Title: PSTPIP1 (Proline-serine-threonine phosphatase-interacting protein 1) in Homo sapiens [O43586]

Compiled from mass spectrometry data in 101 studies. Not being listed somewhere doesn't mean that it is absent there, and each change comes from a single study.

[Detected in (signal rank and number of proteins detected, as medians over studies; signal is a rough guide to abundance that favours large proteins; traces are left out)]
- blood neutrophils; rank 820 of 3500 (10 studies, middle half 800 to 970)
- neutrophils; rank 910 of 2900 (5 studies, 590 to 1300)
- intermediate monocytes; rank 1200 of 4100 (1 study)
- cartilage chondrocytes; rank 1200 of 3100 (1 study)
- monocyte-derived macrophages; rank 1800 of 5700 (6 studies, 1200 to 3200)
- memory T cells; rank 1800 of 5500 (1 study)
- peripheral blood mononuclear cells; rank 1900 of 6100 (4 studies, 1400 to 3600)
- low-density neutrophils; rank 1400 of 3200 (1 study)
- THP-1 macrophages (Homo sapiens with Vaccinia virus); rank 2100 of 7200 (1 study)
- CD8+ T cell clones; rank 1400 of 2800 (1 study)
- CD8+ CAR-T cells; rank 2100 of 6400 (1 study)
- monocytes; rank 1400 of 2900 (4 studies, 720 to 1400)
- CD4+CCR6+ T cells; rank 1900 of 5000 (1 study)
- synovial membrane; rank 2200 of 7000 (1 study)
- monocytes (Homo sapiens with Zika virus); rank 1500 of 2800 (1 study)
- iPSC-derived macrophages; rank 1900 of 4500 (4 studies, 1700 to 3400)
- MO3.13 cells; rank 1200 of 1600 (1 study)
- T cells; rank 2100 of 4400 (3 studies, 1600 to 2300)
- naive T cells; rank 2300 of 5400 (1 study)
- CD4+ CAR-T cells; rank 2300 of 5100 (1 study)
- THP-1 macrophages; rank 2400 of 5500 (7 studies, 1800 to 3600)
- vertebra; rank 2400 of 5700 (1 study)
- articular chondrocytes; rank 2800 of 7200 (1 study)
- U937 cells; rank 2600 of 5800 (5 studies, 1900 to 2700)
- iPSC-derived microglia; rank 2800 of 6500 (3 studies, 1500 to 3200)
- TEX cells; rank 2800 of 6800 (1 study)
- gingival crevicular fluid (Homo sapiens with microbial community); rank 1700 of 2500 (1 study)
- circulating osteoprogenitor cells; rank 1900 of 2900 (1 study)
- SKM-1 cells; rank 2800 of 6000 (1 study)
- colon; rank 2500 of 4800 (1 study)
- U1 cells (Homo sapiens with Human immunodeficiency virus 1); rank 2900 of 6400 (1 study)
- thoracic aorta; rank 3100 of 6800 (1 study)
- kidney; rank 2000 of 2900 (1 study)
- bone marrow plasma cells; rank 2900 of 5900 (1 study)
- CD4+ T cells; rank 3400 of 7700 (2 studies, 1700 to 5100)
- pelvis; rank 2800 of 5400 (1 study)
- lymphoma cell lines; rank 3700 of 9100 (1 study)
- OCI-AML2 cells; rank 2600 of 4400 (2 studies, 1800 to 3400)
- monocyte-derived mature dendritic cells (Homo sapiens with Human alphaherpesvirus 2); rank 2400 of 3800 (1 study)
- microglia; rank 3400 of 7200 (1 study)
- CD34+ hematopoietic stem/progenitor cells; rank 3300 of 7000 (1 study)
- mobilized peripheral blood CD34+ cells; rank 3700 of 8300 (1 study)
- peripheral blood AML blasts; rank 3000 of 5500 (1 study)
- mature monocyte-derived dendritic cells (Homo sapiens with human herpesvirus 2); rank 2500 of 3800 (1 study)
- monocyte-derived mature dendritic cells (Homo sapiens with Human alphaherpesvirus 1); rank 2600 of 3900 (1 study)
- bronchoalveolar lavage fluid; rank 2900 of 4600 (1 study)
- AML blasts; rank 3300 of 5800 (2 studies, 3200 to 3500)
- lung; rank 4300 of 9800 (2 studies, 4300 to 4400)
- pleura; rank 3300 of 5500 (1 study)
- AML cells; rank 3400 of 6000 (1 study)
- skull; rank 3200 of 5100 (1 study)
- OCI-AML5 cells; rank 3400 of 5900 (1 study)
- PLB-985 cells; rank 3400 of 5900 (1 study)
- COR-L24 cells; rank 4100 of 8500 (1 study)
- peripheral blood leukemia cells; rank 3400 of 5600 (2 studies, 3000 to 3800)
- OCI-AML3 cells; rank 3700 of 6000 (1 study)
- leukemic stem/progenitor cells; rank 4200 of 7800 (1 study)
- Merkel cell carcinoma xenograft tumor (Homo sapiens with Mus musculus); rank 4900 of 11000 (1 study)
- pelvis bone marrow; rank 3600 of 5500 (1 study)
- vertebra bone marrow; rank 3600 of 5400 (1 study)
- SUM159PT cells; rank 3700 of 5500 (1 study)
- THP-1 cells; rank 4000 of 6100 (2 studies, 3900 to 4000)
- pancreatic tumor; rank 4700 of 8200 (2 studies, 4600 to 4800)
- PL-21 cells; rank 3900 of 5700 (1 study)
- NB1 cells; rank 4800 of 8300 (2 studies, 3200 to 6400)
- breast tumor; rank 4500 of 6700 (1 study)
- head and neck squamous cell carcinoma tumor; rank 5900 of 9200 (1 study)

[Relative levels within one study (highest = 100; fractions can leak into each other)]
- U-937 cells 100, SKM-1 cells 99, OCI-AML2 cells 59, OCI-AML5 cells 56, down to MM6 cells 10
- TALL-104 cells 100, COG-LL-332h cells 27, COG-LL-317 cells 21, MOLT-16 cells 20, down to KARPAS-45 cells 1
- stromal vascular fraction 100, white adipose tissue 34

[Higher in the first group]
- doxycycline-induced EWSR1-ERG knockdown vs untreated, in human EW-3 Ewing sarcoma cells with doxycycline-inducible EWSR1-ERG shRNA: 1.7x (n=3)
- CAF-induced MDSC vs immature dendritic cells, in monocyte-derived myeloid cells from healthy human blood donors: 2.8x (n=3)
- CTCF degradation by IAA (48 h) vs untreated, in human SEM B-cell acute lymphoblastic leukemia cells carrying an auxin-inducible degron on CTCF: 1.8x (n=3)
- PMA-differentiated M0 macrophages vs undifferentiated THP-1 monocytes, in PMA-differentiated human THP-1 macrophages vs human THP-1 cells: 3.2x (n=3)

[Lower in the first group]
- EBV infection (2 days) vs uninfected, in primary B cells isolated from human peripheral blood and cultured: 2.3x (n=3)
- EBV infection (4 days) vs uninfected, in primary B cells isolated from human peripheral blood and cultured: 4.9x (n=3)
- EBV infection (7 days) vs uninfected, in primary B cells isolated from human peripheral blood and cultured: 6.8x (n=3)
- EBV infection (14 days) vs uninfected, in primary B cells isolated from human peripheral blood and cultured: 6.5x (n=3)
- EBV infection (28 days) vs uninfected, in primary B cells isolated from human peripheral blood and cultured: 4.7x (n=3)
- day 5 vs day 3 of doxycycline-induced NGN3 differentiation, in human NGN3-inducible iPSC-derived neurons (NGN3m line) differentiated in culture: quantified only in Day 3 (n=3)

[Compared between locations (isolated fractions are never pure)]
- nucleus vs cytosol, resting cells, in Homo sapiens CD4+ T cells: 4.9x lower (n=3)
- membrane/organelle fraction vs cytosol, resting cells, in Homo sapiens CD4+ T cells: 2.6x lower (n=3)
- whole adipose tissue vs stromal vascular fraction, in Homo sapiens: 2.5x lower (n=7)

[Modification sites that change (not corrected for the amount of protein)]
- S312 phosphorylation (O43586): prostaglandin E2 vs untreated, in human primary CD8+ T cells: 2.5x higher (n=5)
- S318 phosphorylation (O43586): prostaglandin E2 vs untreated, in human primary CD8+ T cells: 2.5x lower (n=5)